## hemC, hydroxymethylbilane synthase, Vibrio parahaemolyticus

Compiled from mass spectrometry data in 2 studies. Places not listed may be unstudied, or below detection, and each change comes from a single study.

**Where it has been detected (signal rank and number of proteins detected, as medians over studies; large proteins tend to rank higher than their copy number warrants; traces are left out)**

- cultured cells  no. 550 of 2200 (1 study)
- biofilm  no. 790 of 1600 (1 study)

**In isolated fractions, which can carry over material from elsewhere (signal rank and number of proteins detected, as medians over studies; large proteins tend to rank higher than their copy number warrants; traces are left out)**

- cultured cells, culture medium  no. 360 of 1200 (1 study)